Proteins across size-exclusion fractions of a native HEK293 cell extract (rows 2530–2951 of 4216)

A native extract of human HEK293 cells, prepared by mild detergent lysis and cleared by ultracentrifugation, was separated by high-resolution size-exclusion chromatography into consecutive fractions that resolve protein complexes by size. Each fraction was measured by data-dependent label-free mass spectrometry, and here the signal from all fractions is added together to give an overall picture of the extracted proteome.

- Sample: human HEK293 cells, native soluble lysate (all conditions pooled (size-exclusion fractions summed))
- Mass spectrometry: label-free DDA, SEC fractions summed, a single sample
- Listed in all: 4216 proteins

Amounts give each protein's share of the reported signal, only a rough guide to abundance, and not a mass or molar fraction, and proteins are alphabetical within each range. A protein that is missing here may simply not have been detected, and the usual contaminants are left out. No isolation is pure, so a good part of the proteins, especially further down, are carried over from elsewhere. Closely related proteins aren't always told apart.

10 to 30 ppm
gene_name	protein_name	known_location
ABAT	4-aminobutyrate aminotransferase, mitochondrial	mitochondrion
ABCC4	ATP-binding cassette sub-family C member 4	basolateral cell membrane and apical cell membrane
ABHD12	Lysophosphatidylserine lipase ABHD12	endoplasmic reticulum
ABI2	Abl interactor 2	cytoplasm and nucleus
ACSL1	Long-chain-fatty-acid--CoA ligase 1	mitochondrion and peroxisome
ACSL4	Long-chain-fatty-acid--CoA ligase 4	mitochondrion and peroxisome
AGFG1	Arf-GAP domain and FG repeat-containing protein 1	nucleus and cytoplasmic vesicle
AGRN	Agrin	secreted and extracellular space
AGTRAP	Type-1 angiotensin II receptor-associated protein	endoplasmic reticulum and Golgi
AIF1L	Allograft inflammatory factor 1-like	cytoplasm and cytoskeleton
AKAP13	A-kinase anchor protein 13	cytoplasm and cytosol
AKAP9	A-kinase anchor protein 9	Golgi and cytoplasm
AKT1	RAC-alpha serine/threonine-protein kinase	cytoplasm and nucleus
ALG1	Chitobiosyldiphosphodolichol beta-mannosyltransferase	endoplasmic reticulum
ALG6	Dolichyl pyrophosphate Man9GlcNAc2 alpha-1,3-glucosyltransferase	endoplasmic reticulum
ANAPC2	Anaphase-promoting complex subunit 2	
ANK2	Ankyrin-2	cytoplasm and cytoskeleton
ANKMY2	Ankyrin repeat and MYND domain-containing protein 2	cell projection and cilium
ANKS1A	Ankyrin repeat and SAM domain-containing protein 1A	cytoplasm and cell projection
AP1S1	AP-1 complex subunit sigma-1A	Golgi and cytoplasmic vesicle membrane
AP1S2	AP-1 complex subunit sigma-2	Golgi and cytoplasmic vesicle membrane
AP2S1	AP-2 complex subunit sigma	cell membrane and membrane
APP	Amyloid-beta precursor protein	cell membrane and membrane
ARF5	ADP-ribosylation factor 5	Golgi and cytoplasm
ARFIP1	Arfaptin-1	Golgi
ARHGAP35	Rho GTPase-activating protein 35	cytoplasm and cytoskeleton
ARHGEF10	Rho guanine nucleotide exchange factor 10	
ARHGEF16	Rho guanine nucleotide exchange factor 16	cytoplasm
ARHGEF7	Rho guanine nucleotide exchange factor 7	cell junction and focal adhesion
ARL2BP	ADP-ribosylation factor-like protein 2-binding protein	cytoplasm and mitochondrion
ARLN	Sarcoplasmic/endoplasmic reticulum calcium ATPase regulator ARLN	endoplasmic reticulum
ARPC5L	Actin-related protein 2/3 complex subunit 5-like protein	cytoplasm and cytoskeleton
ARPIN	Arpin	cell projection and lamellipodium
ASPH	Aspartyl/asparaginyl beta-hydroxylase	endoplasmic reticulum and sarcoplasmic reticulum membrane
ATG4B	Cysteine protease ATG4B	cytoplasm and cytosol
ATG5	Autophagy protein 5	cytoplasm and preautophagosomal structure membrane
ATL2	Atlastin-2	endoplasmic reticulum
ATP6V1C1	V-type proton ATPase subunit C 1	cytoplasmic vesicle and secretory vesicle
ATP6V1F	V-type proton ATPase subunit F	cytoplasmic vesicle and secretory vesicle
BABAM1	BRISC and BRCA1-A complex member 1	cytoplasm and nucleus
BAIAP2L1	BAR/IMD domain-containing adapter protein 2-like 1	cytoplasm and cytoskeleton
BCS1L	Mitochondrial chaperone BCS1	mitochondrion
BLOC1S2	Biogenesis of lysosome-related organelles complex 1 subunit 2	cytoplasm and cytoskeleton
BLOC1S3	Biogenesis of lysosome-related organelles complex 1 subunit 3	cytoplasm
BPHL	Serine hydrolase BPHL	mitochondrion
C11orf54	Ester hydrolase C11orf54	nucleus and cytoplasm
C12orf57	Protein C10	cytoplasm
CAPRIN1	Caprin-1	cytoplasm and cytoplasmic ribonucleoprotein granule
CBX1	Chromobox protein homolog 1	nucleus
CCDC134	Coiled-coil domain-containing protein 134	endoplasmic reticulum and secreted
CCDC186	Coiled-coil domain-containing protein 186	
CCDC22	Coiled-coil domain-containing protein 22	endosome and cytoplasm
CCDC91	Coiled-coil domain-containing protein 91	membrane and Golgi
CCDC93	Coiled-coil domain-containing protein 93	early endosome
CCS	Copper chaperone for superoxide dismutase	cytoplasm
CD151	CD151 antigen	cell membrane
CD320	CD320 antigen	cell membrane
CD99L2	CD99 antigen-like protein 2	cell membrane and cell junction
CDC123	Translation initiation factor eIF2 assembly protein	cytoplasm
CDC16	Cell division cycle protein 16 homolog	cytoplasm and cytoskeleton
CDC42BPB	Serine/threonine-protein kinase MRCK beta	cytoplasm and cell membrane
CHD8	Chromodomain-helicase-DNA-binding protein 8	nucleus
CHLSN	Protein cholesin	secreted
CHMP2B	Charged multivesicular body protein 2b	cytoplasm and cytosol
CHMP3	Charged multivesicular body protein 3	cytoplasm and cytosol
CIAO1	Probable cytosolic iron-sulfur protein assembly protein CIAO1	cytoplasm
CKS1B	Cyclin-dependent kinases regulatory subunit 1	
CLYBL	Citramalyl-CoA lyase, mitochondrial	mitochondrion
CNOT2	CCR4-NOT transcription complex subunit 2	cytoplasm and nucleus
CNOT3	CCR4-NOT transcription complex subunit 3	cytoplasm and nucleus
COG4	Conserved oligomeric Golgi complex subunit 4	cytoplasm and cytosol
COG5	Conserved oligomeric Golgi complex subunit 5	cytoplasm and cytosol
COL2A1	Collagen alpha-1(II) chain	secreted and extracellular space
COL4A2	Collagen alpha-2(IV) chain	secreted and extracellular space
CPNE8	Copine-8	
CPPED1	Serine/threonine-protein phosphatase CPPED1	cytoplasm
CPSF3	Cleavage and polyadenylation specificity factor subunit 3	nucleus
CRLF3	Cytokine receptor-like factor 3	cytoplasm
CTPS2	CTP synthase 2	
CTTNBP2NL	CTTNBP2 N-terminal-like protein	cell projection and lamellipodium
CUEDC2	CUE domain-containing protein 2	cytoplasm and nucleus
CYB5R4	Cytochrome b5 reductase 4	endoplasmic reticulum
CYSTM1	Cysteine-rich and transmembrane domain-containing protein 1	membrane
DCAKD	Dephospho-CoA kinase domain-containing protein	
DCK	Deoxycytidine kinase	nucleus
DCTN6	Dynactin subunit 6	cytoplasm and cytoskeleton
DDAH2	Putative hydrolase DDAH2	cytoplasm and mitochondrion
DDX18	ATP-dependent RNA helicase DDX18	nucleus and nucleolus
DDX23	Probable ATP-dependent RNA helicase DDX23	nucleus and chromosome
DDX24	ATP-dependent RNA helicase DDX24	cytoplasm and nucleus
DERL1	Derlin-1	endoplasmic reticulum
DHX36	ATP-dependent DNA/RNA helicase DHX36	nucleus and cytoplasm
DHX40	Probable ATP-dependent RNA helicase DHX40	
DLGAP5	Disks large-associated protein 5	nucleus and cytoplasm
DNAJA3	DnaJ homolog subfamily A member 3, mitochondrial	mitochondrion and cytoplasm
DNAJC10	DnaJ homolog subfamily C member 10	endoplasmic reticulum
DNAJC19	Mitochondrial import inner membrane translocase subunit TIM14	mitochondrion
DNAJC5	DnaJ homolog subfamily C member 5	cytoplasm and cytosol
DNASE2B	Deoxyribonuclease-2-beta	lysosome
DPH2	2-(3-amino-3-carboxypropyl)histidine synthase subunit 2	
DPP9	Dipeptidyl peptidase 9	cytoplasm and cytosol
DPY30	Protein dpy-30 homolog	nucleus and Golgi
DTNBP1	Dysbindin	cytoplasm and cytoplasmic vesicle membrane
DUS1L	tRNA-dihydrouridine(16/17) synthase [NAD(P)(+)]-like	cytoplasm and nucleus
DUSP12	Dual specificity protein phosphatase 12	nucleus and cytoplasm
ECD	Protein ecdysoneless homolog	cytoplasm and nucleus
ECE1	Endothelin-converting enzyme 1	cell membrane
EDC3	Enhancer of mRNA-decapping protein 3	cytoplasm and p-body
EFL1	Elongation factor-like GTPase 1	
EFNB1	Ephrin-B1	cell membrane and membrane raft
EMC10	ER membrane protein complex subunit 10	endoplasmic reticulum and secreted
EML1	Echinoderm microtubule-associated protein-like 1	cytoplasm and perinuclear region
ERG28	Ergosterol biosynthetic protein 28 homolog	endoplasmic reticulum
ERLIN1	Erlin-1	endoplasmic reticulum
ETHE1	Persulfide dioxygenase ETHE1, mitochondrial	cytoplasm and nucleus
EXOC2	Exocyst complex component 2	midbody and midbody ring
EXOC4	Exocyst complex component 4	midbody and midbody ring
EXOC7	Exocyst complex component 7	cytoplasm and cytosol
EXOSC1	Exosome complex component CSL4	nucleus and nucleolus
EXOSC6	Exosome complex component MTR3	cytoplasm and nucleus
FAIM	Fas apoptotic inhibitory molecule 1	cytoplasm
FAM114A2	Protein FAM114A2	
FAM120A	Constitutive coactivator of PPAR-gamma-like protein 1	cytoplasm and cell membrane
FBXL18	F-box/LRR-repeat protein 18	
FBXL4	F-box/LRR-repeat protein 4	cytoplasm and nucleus
FN3KRP	Ketosamine-3-kinase	
FOXK1	Forkhead box protein K1	nucleus and cytoplasm
FRA10AC1	Protein FRA10AC1	nucleus
FUCA1	Tissue alpha-L-fucosidase	lysosome
GADD45GIP1	Large ribosomal subunit protein mL64	mitochondrion and nucleus
GATB	Glutamyl-tRNA(Gln) amidotransferase subunit B, mitochondrial	mitochondrion
GCA	Grancalcin	cytoplasm and cytoplasmic granule membrane
GCDH	Glutaryl-CoA dehydrogenase, mitochondrial	mitochondrion
GDPD1	Lysophospholipase D GDPD1	cytoplasm and membrane
GEMIN7	Gem-associated protein 7	nucleus and nucleoplasm
GFUS	GDP-L-fucose synthase	
GGPS1	Geranylgeranyl pyrophosphate synthase	cytoplasm and perinuclear region
GLMN	Glomulin	
GNA11	Guanine nucleotide-binding protein subunit alpha-11	cell membrane and cytoplasm
GNA13	Guanine nucleotide-binding protein subunit alpha-13	cell membrane and melanosome
GNAS	Guanine nucleotide-binding protein G(s) subunit alpha isoforms short	cell membrane
GNL2	Nucleolar GTP-binding protein 2	nucleus and nucleolus
GOLT1B	Vesicle transport protein GOT1B	Golgi
GON7	EKC/KEOPS complex subunit GON7	nucleus
GOPC	Golgi-associated PDZ and coiled-coil motif-containing protein	cytoplasm and Golgi
GORASP2	Golgi reassembly-stacking protein 2	Golgi and endoplasmic reticulum
GPALPP1	GPALPP motifs-containing protein 1	
GRIA2	Glutamate receptor 2	cell membrane and postsynaptic cell membrane
GRK2	Beta-adrenergic receptor kinase 1	cytoplasm and cell membrane
GRSF1	G-rich sequence factor 1	mitochondrion and cytoplasm
GSK3B	Glycogen synthase kinase-3 beta	cytoplasm and nucleus
GSN	Gelsolin	cytoplasm and cytoskeleton
GSPT2	Eukaryotic peptide chain release factor GTP-binding subunit ERF3B	cytoplasm
GSTA4	Glutathione S-transferase A4	cytoplasm
GSTT2B/GSTT2	Glutathione S-transferase theta-2B	cytoplasm and cytosol
GTF3C4	General transcription factor 3C polypeptide 4	nucleus
GTF3C5	General transcription factor 3C polypeptide 5	nucleus
GTPBP1	GTP-binding protein 1	cytoplasm
GXYLT1	Glucoside xylosyltransferase 1	membrane
HAX1	HCLS1-associated protein X-1	mitochondrion and endoplasmic reticulum
HDDC3	Guanosine-3',5'-bis(diphosphate) 3'-pyrophosphohydrolase MESH1	
HIF1AN	Hypoxia-inducible factor 1-alpha inhibitor	nucleus and cytoplasm
HIGD1A/HIGD1C	HIG1 domain family member 1A, mitochondrial	mitochondrion
HLCS	Biotin--protein ligase	cytoplasm and mitochondrion
HMCES	Abasic site processing protein HMCES	chromosome
HMGN5	High mobility group nucleosome-binding domain-containing protein 5	nucleus
HNRNPA0	Heterogeneous nuclear ribonucleoprotein A0	nucleus
HNRNPH2	Heterogeneous nuclear ribonucleoprotein H2	nucleus and nucleoplasm
HOOK1	Protein Hook homolog 1	cytoplasm and cytoskeleton
HSD17B8	(3R)-3-hydroxyacyl-CoA dehydrogenase	mitochondrion
IAH1	Isoamyl acetate-hydrolyzing esterase 1 homolog	
IER3IP1	Immediate early response 3-interacting protein 1	endoplasmic reticulum
IFIT5	Interferon-induced protein with tetratricopeptide repeats 5	cell projection and ruffle membrane
IPO11	Importin-11	cytoplasm and nucleus
ISCU	Iron-sulfur cluster assembly enzyme ISCU	mitochondrion and cytoplasm
ITGA2	Integrin alpha-2	membrane
ITPR3	Inositol 1,4,5-trisphosphate-gated calcium channel ITPR3	endoplasmic reticulum and cytoplasmic vesicle
KCTD15	BTB/POZ domain-containing protein KCTD15	nucleus
KDM3B	Lysine-specific demethylase 3B	nucleus
KDM5C	Lysine-specific demethylase 5C	nucleus
KIF2C	Kinesin-like protein KIF2C	cytoplasm and cytoskeleton
KIF5C	Kinesin heavy chain isoform 5C	cytoplasm and cytoskeleton
KMT2D	Histone-lysine N-methyltransferase 2D	nucleus
KNTC1	Kinetochore-associated protein 1	cytoplasm and nucleus
KRR1	KRR1 small subunit processome component homolog	nucleus and nucleolus
LAMTOR1	Ragulator complex protein LAMTOR1	lysosome and late endosome membrane
LAMTOR5	Ragulator complex protein LAMTOR5	lysosome and cytoplasm
LEMD3	Inner nuclear membrane protein Man1	nucleus
LMF2	Lipase maturation factor 2	endoplasmic reticulum
LRRC41	Leucine-rich repeat-containing protein 41	
LRRC57	Leucine-rich repeat-containing protein 57	membrane
LRWD1	Leucine-rich repeat and WD repeat-containing protein 1	nucleus and chromosome
LYRM4	LYR motif-containing protein 4	mitochondrion and nucleus
LZTFL1	Leucine zipper transcription factor-like protein 1	cytoplasm
MAEA	E3 ubiquitin-protein transferase MAEA	cytoplasm and nucleus
MAPK12	Mitogen-activated protein kinase 12	cytoplasm and nucleus
MAPKAPK3	MAP kinase-activated protein kinase 3	nucleus and cytoplasm
MCAT	Malonyl-CoA-acyl carrier protein transacylase, mitochondrial	mitochondrion
MCCC1	Methylcrotonoyl-CoA carboxylase subunit alpha, mitochondrial	mitochondrion
MCRIP1	Mapk-regulated corepressor-interacting protein 1	nucleus and cytoplasm
MEAK7	MTOR-associated protein MEAK7	membrane and cytoplasm
MECR	Enoyl-[acyl-carrier-protein] reductase, mitochondrial	mitochondrion and cytoplasm
MED4	Mediator of RNA polymerase II transcription subunit 4	nucleus
METTL2B	tRNA N(3)-cytidine methyltransferase METTL2B	cytoplasm
MICALL1	MICAL-like protein 1	recycling endosome membrane and late endosome membrane
MICOS13	MICOS complex subunit MIC13	mitochondrion
MINDY3	Ubiquitin carboxyl-terminal hydrolase MINDY-3	nucleus
MORC3	MORC family CW-type zinc finger protein 3	nucleus and nucleoplasm
MRPL2	Large ribosomal subunit protein uL2m	mitochondrion
MRPL32	Large ribosomal subunit protein bL32m	mitochondrion
MRPS21	Small ribosomal subunit protein bS21m	mitochondrion
MSI2	RNA-binding protein Musashi homolog 2	cytoplasm
MT-ND5	NADH-ubiquinone oxidoreductase chain 5	mitochondrion
MTA3	Metastasis-associated protein MTA3	nucleus and cytoplasm
MVD	Diphosphomevalonate decarboxylase	cytoplasm
NAA16	N-alpha-acetyltransferase 16, NatA auxiliary subunit	
NAPG	Gamma-soluble NSF attachment protein	membrane and Golgi
NARS2	Asparaginyl-tRNA synthetase	mitochondrion
NAXD	ATP-dependent (S)-NAD(P)H-hydrate dehydratase	mitochondrion
NCAM2	Neural cell adhesion molecule 2	cell membrane
NCAPD3	Condensin-2 complex subunit D3	nucleus
NCDN	Neurochondrin	cytoplasm and cytosol
NDUFAF1	Complex I intermediate-associated protein 30, mitochondrial	mitochondrion
NDUFAF7	Protein arginine methyltransferase NDUFAF7, mitochondrial	mitochondrion
NDUFB6	NADH dehydrogenase [ubiquinone] 1 beta subcomplex subunit 6	mitochondrion
NDUFB7	NADH dehydrogenase [ubiquinone] 1 beta subcomplex subunit 7	mitochondrion
NDUFB8	NADH dehydrogenase [ubiquinone] 1 beta subcomplex subunit 8, mitochondrial	mitochondrion
NDUFS4	NADH dehydrogenase [ubiquinone] iron-sulfur protein 4, mitochondrial	mitochondrion
NECAP1	Adaptin ear-binding coat-associated protein 1	cytoplasmic vesicle and clathrin-coated vesicle membrane
NECAP2	Adaptin ear-binding coat-associated protein 2	cytoplasmic vesicle and clathrin-coated vesicle membrane
NELFB	Negative elongation factor B	nucleus
NHERF2	Na(+)/H(+) exchange regulatory cofactor NHE-RF2	endomembrane system and nucleus
NIBAN1	Protein Niban 1	cytoplasm and membrane
NIBAN2	Protein Niban 2	cytoplasm and cytosol
NME7	Nucleoside diphosphate kinase homolog 7	cytoplasm and cytoskeleton
NOC4L	Nucleolar complex protein 4 homolog	nucleus and nucleolus
NOMO3/NOMO2	BOS complex subunit NOMO3	endoplasmic reticulum
NOP56	Nucleolar protein 56	nucleus and nucleolus
NPC1	NPC intracellular cholesterol transporter 1	late endosome membrane and lysosome
NPC2	NPC intracellular cholesterol transporter 2	secreted and endoplasmic reticulum
NR2C2AP	Nuclear receptor 2C2-associated protein	nucleus
NSUN6	tRNA (cytosine(72)-C(5))-methyltransferase NSUN6	cytoplasm
NT5C3A	Cytosolic 5'-nucleotidase 3A	cytoplasm and endoplasmic reticulum
NUB1	NEDD8 ultimate buster 1	nucleus
NUDT1	Oxidized purine nucleoside triphosphate hydrolase	cytoplasm and cytosol
NUDT2	Bis(5'-nucleosyl)-tetraphosphatase [asymmetrical]	
NUDT3	Diphosphoinositol polyphosphate phosphohydrolase 1	cytoplasm and nucleus
NUP107	Nuclear pore complex protein Nup107	nucleus and nuclear pore complex
NUP205	Nuclear pore complex protein Nup205	nucleus and nuclear pore complex
ODR4	Protein odr-4 homolog	membrane
OSTF1	Osteoclast-stimulating factor 1	cytoplasm
OTUD6B	Deubiquitinase OTUD6B	
PAK1	Serine/threonine-protein kinase PAK 1	cytoplasm and cell junction
PAK4	Serine/threonine-protein kinase PAK 4	cytoplasm
PAM16	Mitochondrial import inner membrane translocase subunit TIM16	mitochondrion
PARD6B	Partitioning defective 6 homolog beta	cytoplasm and cell membrane
PAWR	PRKC apoptosis WT1 regulator protein	cytoplasm and nucleus
PCBP3	Poly(rC)-binding protein 3	cytoplasm
PCYOX1L	Prenylcysteine oxidase 1-like	secreted
PDCD2L	Programmed cell death protein 2-like	
PDIA5	Protein disulfide-isomerase A5	endoplasmic reticulum
PDK3	[Pyruvate dehydrogenase (acetyl-transferring)] kinase isozyme 3, mitochondrial	mitochondrion
PDLIM7	PDZ and LIM domain protein 7	cytoplasm and cytoskeleton
PEF1	Peflin	cytoplasm and endoplasmic reticulum
PELO	Protein pelota homolog	cytoplasm
PEX19	Peroxisomal biogenesis factor 19	cytoplasm and peroxisome
PEX5	Peroxisomal targeting signal 1 receptor	cytoplasm and cytosol
PGGT1B	Geranylgeranyl transferase type-1 subunit beta	
PI4K2A	Phosphatidylinositol 4-kinase type 2-alpha	Golgi and membrane raft
PICALM	Phosphatidylinositol-binding clathrin assembly protein	cell membrane and membrane
PIP4K2A	Phosphatidylinositol 5-phosphate 4-kinase type-2 alpha	cell membrane and nucleus
PLAA	Phospholipase A-2-activating protein	nucleus and cytoplasm
PLGRKT	Plasminogen receptor (KT)	cell membrane
POLD3	DNA polymerase delta subunit 3	cytoplasm and nucleus
POLR2G	DNA-directed RNA polymerase II subunit RPB7	nucleus
POP1	Ribonucleases P/MRP protein subunit POP1	nucleus and nucleolus
PPFIA1	Liprin-alpha-1	cytoplasm and cell cortex
PPIC	Peptidyl-prolyl cis-trans isomerase C	cytoplasm
PPIL4	Peptidyl-prolyl cis-trans isomerase-like 4	nucleus
PPP1R14C	Protein phosphatase 1 regulatory subunit 14C	cytoplasm and membrane
PPP1R21	Protein phosphatase 1 regulatory subunit 21	early endosome
PRKCA	Protein kinase C alpha type	cytoplasm and cell membrane
PRKRA	Interferon-inducible double-stranded RNA-dependent protein kinase activator A	cytoplasm and perinuclear region
PRRC2A	Protein PRRC2A	cytoplasm and nucleus
PRUNE1	Exopolyphosphatase PRUNE1	cytoplasm and nucleus
PRXL2A	Peroxiredoxin-like 2A	cytoplasm and secreted
PSME3IP1	PSME3-interacting protein	nucleus
PSMG3	Proteasome assembly chaperone 3	
PTP4A2/PTP4A1	Protein tyrosine phosphatase type IVA 2	cell membrane and early endosome
PTPN9	Tyrosine-protein phosphatase non-receptor type 9	cytoplasm
PURA	Transcriptional activator protein Pur-alpha	nucleus
PVR	Poliovirus receptor	cell membrane and secreted
PWP1	Periodic tryptophan protein 1 homolog	nucleus and nucleolus
PYCR3	Pyrroline-5-carboxylate reductase 3	cytoplasm
QPRT	Nicotinate-nucleotide pyrophosphorylase [carboxylating]	
QRSL1	Glutamyl-tRNA(Gln) amidotransferase subunit A, mitochondrial	mitochondrion
QSOX2	Sulfhydryl oxidase 2	membrane and secreted
QTRT1	Queuine tRNA-ribosyltransferase catalytic subunit 1	cytoplasm and mitochondrion
RAB24	Ras-related protein Rab-24	cytoplasm and cytosol
RABAC1	Prenylated Rab acceptor protein 1	cell membrane and cytoplasm
RABEP2	Rab GTPase-binding effector protein 2	cytoplasm and early endosome
RABEPK	Rab9 effector protein with kelch motifs	cytoplasm and endosome membrane
RABGEF1	Rab5 GDP/GTP exchange factor	cytoplasm and early endosome
RABGGTB	Geranylgeranyl transferase type-2 subunit beta	
RAC3	Ras-related C3 botulinum toxin substrate 3	cytoplasm and endomembrane system
RALGAPB	Ral GTPase-activating protein subunit beta	
RAP1A	Ras-related protein Rap-1A	cell membrane and cytoplasm
RBBP5	Retinoblastoma-binding protein 5	nucleus
RBM17	Splicing factor 45	nucleus
RBM28	RNA-binding protein 28	nucleus and nucleolus
RBMX/RBMXL1	RNA-binding motif protein, X chromosome	nucleus
RDH14	Retinol dehydrogenase 14	
RETREG3	Reticulophagy regulator 3	endoplasmic reticulum
RFC2	Replication factor C subunit 2	nucleus
RFC3	Replication factor C subunit 3	nucleus
RFC5	Replication factor C subunit 5	nucleus
RFT1	Man(5)GlcNAc(2)-PP-dolichol translocation protein RFT1	endoplasmic reticulum
RIC8A	Chaperone Ric-8A	cytoplasm and cell cortex
RNF14	E3 ubiquitin-protein ligase RNF14	cytoplasm and nucleus
RPIA	Ribose-5-phosphate isomerase	
RPUSD2	Pseudouridylate synthase RPUSD2	
RWDD1	RWD domain-containing protein 1	
SACS	Sacsin	cytoplasm
SCO2	Protein SCO2 homolog, mitochondrial	mitochondrion
SCOC	Short coiled-coil protein	Golgi and cytoplasm
SCPEP1	Retinoid-inducible serine carboxypeptidase	secreted
SCRN2	Secernin-2	
SCYL2	SCY1-like protein 2	cytoplasmic vesicle and clathrin-coated vesicle
SDF2L1	Stromal cell-derived factor 2-like protein 1	endoplasmic reticulum
SDHC	Succinate dehydrogenase cytochrome b560 subunit, mitochondrial	mitochondrion
SEC24A	Protein transport protein Sec24A	cytoplasmic vesicle and copii-coated vesicle membrane
SEC24B	Protein transport protein Sec24B	cytoplasmic vesicle and copii-coated vesicle membrane
SETD3	Actin-histidine N-methyltransferase	cytoplasm and nucleus
SETDB1	Histone-lysine N-methyltransferase SETDB1	nucleus and cytoplasm
SH3BGRL	Adapter SH3BGRL	cytoplasm and cytosol
SH3BGRL3	SH3 domain-binding glutamic acid-rich-like protein 3	cytoplasm and cytosol
SIL1	Nucleotide exchange factor SIL1	endoplasmic reticulum
SIRT5	NAD-dependent protein deacylase sirtuin-5, mitochondrial	mitochondrion and cytoplasm
SKP2	S-phase kinase-associated protein 2	cytoplasm and nucleus
SLC39A10	Zinc transporter ZIP10	cell membrane and apical cell membrane
SLC4A1AP	Kanadaptin	nucleus and cytoplasm
SLC4A7	Sodium bicarbonate cotransporter 3	basolateral cell membrane and apical cell membrane
SMAP1	Stromal membrane-associated protein 1	cell membrane
SMARCAD1	SWI/SNF-related matrix-associated actin-dependent regulator of chromatin subfamily A containing DEAD/H box 1	nucleus and chromosome
SMARCB1	SWI/SNF-related matrix-associated actin-dependent regulator of chromatin subfamily B member 1	nucleus
SMYD5	Protein-lysine N-trimethyltransferase SMYD5	cytoplasm
SNAP23	Synaptosomal-associated protein 23	cell membrane and synapse
SNAPIN	SNARE-associated protein Snapin	membrane and cytoplasm
SNRPA	U1 small nuclear ribonucleoprotein A	nucleus
SNTB2	Beta-2-syntrophin	membrane and cytoplasmic vesicle
SNUPN	Snurportin-1	nucleus and cytoplasm
SPTLC2	Serine palmitoyltransferase 2	endoplasmic reticulum
SRSF5	Serine/arginine-rich splicing factor 5	nucleus
STK24	Serine/threonine-protein kinase 24	cytoplasm and nucleus
STK4	Serine/threonine-protein kinase 4	cytoplasm and nucleus
STXBP1	Syntaxin-binding protein 1	cytoplasm and cytosol
SWAP70	Switch-associated protein 70	cytoplasm and cell membrane
SYNGR1	Synaptogyrin-1	cytoplasmic vesicle and secretory vesicle
SZRD1	SUZ RNA-binding domain-containing	
TBL1XR1	F-box-like/WD repeat-containing protein TBL1XR1	nucleus
TELO2	Telomere length regulation protein TEL2 homolog	cytoplasm and membrane
TEX264	Testis-expressed protein 264	endoplasmic reticulum and cytoplasmic vesicle
THEM4	Acyl-coenzyme A thioesterase THEM4	cell membrane and cell projection
THUMPD1	THUMP domain-containing protein 1	
TIMM29	Mitochondrial import inner membrane translocase subunit Tim29	mitochondrion
TIMMDC1	Complex I assembly factor TIMMDC1, mitochondrial	mitochondrion
TJP2	Tight junction protein 2	cell junction and adherens junction
TLE1/TLE4	Transducin-like enhancer protein 1	nucleus
TMEM230	Transmembrane protein 230	membrane and Golgi
TMEM256	Transmembrane protein 256	membrane
TMEM259	Membralin	endoplasmic reticulum
TMEM30A	Cell cycle control protein 50A	membrane and cell membrane
TMEM38B	Trimeric intracellular cation channel type B	endoplasmic reticulum
TMEM41B	Transmembrane protein 41B	endoplasmic reticulum and endomembrane system
TMEM65	Transmembrane protein 65	cell membrane and mitochondrion
TMEM9	Proton-transporting V-type ATPase complex assembly regulator TMEM9	lysosome and late endosome membrane
TMUB1	Transmembrane and ubiquitin-like domain-containing protein 1	membrane and postsynaptic cell membrane
TMX4	Thioredoxin-related transmembrane protein 4	nucleus and endoplasmic reticulum
TOR1B	Torsin-1B	endoplasmic reticulum and nucleus
TP53RK	EKC/KEOPS complex subunit TP53RK	cytoplasm and nucleus
TPM1	Tropomyosin alpha-1 chain	cytoplasm and cytoskeleton
TPMT	Thiopurine S-methyltransferase	cytoplasm
TPP1	Tripeptidyl-peptidase 1	lysosome and melanosome
TPRKB	EKC/KEOPS complex subunit TPRKB	cytoplasm and cytosol
TRABD	TraB domain-containing protein	
TRAF2	TNF receptor-associated factor 2	cytoplasm
TRAM1	Translocating chain-associated membrane protein 1	endoplasmic reticulum
TRMT11	tRNA (guanine(10)-N(2))-methyltransferase TRMT11	cytoplasm
TRMT1L	tRNA (guanine(27)-N(2))-dimethyltransferase	nucleus and nucleolus
TRMT5	tRNA (guanine(37)-N(1))-methyltransferase	mitochondrion and nucleus
TSEN2	tRNA-splicing endonuclease subunit Sen2	nucleus and nucleolus
TSPAN13	Tetraspanin-13	membrane
TWSG1	Twisted gastrulation protein homolog 1	secreted
U2SURP	U2 snRNP-associated SURP motif-containing protein	nucleus
UBAP2L	Ubiquitin-associated protein 2-like	nucleus and chromosome
UBE2R2	Ubiquitin-conjugating enzyme E2 R2	
UBE3A	Ubiquitin-protein ligase E3A	cytoplasm and nucleus
UBL7	Ubiquitin-like protein 7	
UBQLN2	Ubiquilin-2	cytoplasm and nucleus
UBQLN4	Ubiquilin-4	nucleus and cytoplasm
UFSP2	Ufm1-specific protease 2	endoplasmic reticulum and cytoplasm
ULK3	Serine/threonine-protein kinase ULK3	cytoplasm
USP15	Ubiquitin carboxyl-terminal hydrolase 15	cytoplasm and nucleus
VASP	Vasodilator-stimulated phosphoprotein	cytoplasm and cytoskeleton
VKORC1L1	Vitamin K epoxide reductase complex subunit 1-like protein 1	endoplasmic reticulum
VPS4A	Vacuolar protein sorting-associated protein 4A	late endosome membrane and midbody
WASHC4	WASH complex subunit 4	early endosome
WDR18	WD repeat-containing protein 18	nucleus and nucleolus
WDR4	tRNA (guanine-N(7)-)-methyltransferase non-catalytic subunit WDR4	nucleus and chromosome
WDR45B	WD repeat domain phosphoinositide-interacting protein 3	preautophagosomal structure and lysosome
WDR7	WD repeat-containing protein 7	
XRCC1	DNA repair protein XRCC1	nucleus and chromosome
XRCC4	DNA repair protein XRCC4	nucleus and chromosome
YJU2	Splicing factor YJU2	nucleus
YOD1	Ubiquitin thioesterase OTU1	cytoplasm
ZMYM2	Zinc finger MYM-type protein 2	nucleus
ZMYM4	Zinc finger MYM-type protein 4	
ZNF326	DBIRD complex subunit ZNF326	nucleus
ZNF428	Zinc finger protein 428	
ZNF595	Zinc finger protein 595	nucleus
ZNF622	Cytoplasmic 60S subunit biogenesis factor ZNF622	cytoplasm and nucleus
ZNF829	Zinc finger protein 829	nucleus